# Pleckstrin homology domain-containing family H member 2 (Plekhh2), Mus musculus [Q8C115]

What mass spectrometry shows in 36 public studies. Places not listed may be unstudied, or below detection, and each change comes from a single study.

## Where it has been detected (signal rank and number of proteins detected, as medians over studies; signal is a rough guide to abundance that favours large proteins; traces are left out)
- calvaria — #46 of 4600 (1 study)
- forearm bone — #310 of 6400 (1 study)
- podocytes — #2000 of 7400 (1 study)
- cortical GFP-negative cells — #1800 of 4700 (1 study)
- glomeruli — #2600 of 9700 (1 study)
- heart — #2600 of 6500 (2 studies, 670 to 4600)
- gonadal white adipocytes — #3600 of 7600 (1 study)
- primary myoblasts — #3400 of 6000 (1 study)
- embryonic fibroblasts — #3600 of 6800 (9 studies, middle half 2800 to 4000)
- C2C12 cells — #3800 of 7200 (1 study)
- mIMCD3 cells — #3300 of 5400 (1 study)
- glomerulus — #4000 of 7200 (2 studies, 3200 to 4700)
- kidney glomerulus — #4700 of 8800 (1 study)
- NIH-3T3 cells — #4300 of 6800 (1 study)
- IMG microglial cells — #5000 of 8300 (1 study)
- lung — #5200 of 8800 (4 studies, 4100 to 6800)

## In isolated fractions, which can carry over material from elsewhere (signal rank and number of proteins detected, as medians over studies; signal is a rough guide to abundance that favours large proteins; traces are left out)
- primary hepatocytes, culture medium — #180 of 2900 (1 study)

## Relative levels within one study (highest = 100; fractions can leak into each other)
- fractions of 4T1 cells: motile vesicles 100, small extracellular vesicles 70, 2800 g pellet 70, large extracellular vesicles 31, down to blebbisomes 4

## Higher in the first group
- brain of C57BL/6J mice; 4 weeks vs 1 week of age: 1.7× (n=9)
- immortalized mouse embryonic fibroblasts; Clpp knockout vs control, both with non-targeting siRNA: quantified only in CLPP KO (n=3)
- mouse EPP2 pancreatic cancer cells with doxycycline-induced Cas9; 50 nM rapamycin (40 h) vs DMSO in control cells: 1.5× (n=5)
- isolated glomeruli from kidneys of mice; nephrin immunization vs PBS control: 1.8× (n=6)
- quiescent primary lung fibroblasts from mice, grown to confluence in culture; 32 °C vs 37 °C, both in 350 mOsm/l medium: 1.3× (n=2)
- serum-free culture medium (secretome) of mouse RAW 264.7 macrophage cells; LPS (24 h) vs untreated: 17× (n=3)
- spleen of C57BL/6J mice; 4 weeks vs 1 week of age: 2.2× (n=10)

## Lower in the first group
- mouse embryonic fibroblasts and early iPSC colonies during reprogramming with Yamanaka factors; day 3 vs day 0 of reprogramming, wild-type: 2.7× (n=3)
- mouse embryonic fibroblasts and early iPSC colonies during reprogramming with Yamanaka factors; day 3 vs day 0 of reprogramming, CYLD-deficient: 1.8× (n=3)
- immortalized mouse embryonic fibroblasts; Lonp1 siRNA knockdown vs non-targeting siRNA, both in Clpp knockout cells: quantified only in CLPP KO (n=3)
- cultured primary mouse mast cells; IgE and IL-33 vs untreated: 1.6× (n=4)
- cultured primary mouse mast cells; IL-4 and IL-33 vs untreated: 1.6× (n=4)
- cultured primary mouse mast cells; IgE, IL-4 and IL-33 vs untreated: 1.7× (n=4)
- mouse MIN6 pancreatic beta-cells; Tmed6 knockdown vs control: 1.9× (n=4)

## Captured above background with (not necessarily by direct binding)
- biotinylated proteins captured from hippocampal CA1 pyramidal neurons of mice; PSD95 intrabody-TurboID vs control TurboID: quantified only in PSD95-TurboID (n=4)
- biotinylated proteins captured from hippocampal CA1 pyramidal neurons of mice; Homer1 intrabody-TurboID vs control TurboID: quantified only in Homer1-TurboID (n=4)

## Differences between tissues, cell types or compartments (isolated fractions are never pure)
- extracellular vesicles from mouse 4T1 breast cancer cells; MoVes vs large EVs: 2.4× higher (n=3)

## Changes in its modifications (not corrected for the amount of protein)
- S200 phosphorylation (Q8C115): quiescent primary lung fibroblasts from mice, grown to confluence in culture; 32 °C vs 37 °C, both in 350 mOsm/l medium: 1.9× higher (n=2)
- S551 phosphorylation (Q8C115): quiescent primary lung fibroblasts from mice, grown to confluence in culture; 32 °C vs 37 °C, both in 350 mOsm/l medium: 1.8× higher (n=2)
- S738 phosphorylation (Q8C115): quiescent primary lung fibroblasts from mice, grown to confluence in culture; 32 °C vs 37 °C, both in 350 mOsm/l medium: 2.2× higher (n=2)
- T540 phosphorylation (Q8C115): quiescent primary lung fibroblasts from mice, grown to confluence in culture; 32 °C vs 37 °C, both in 350 mOsm/l medium: 1.8× higher (n=2)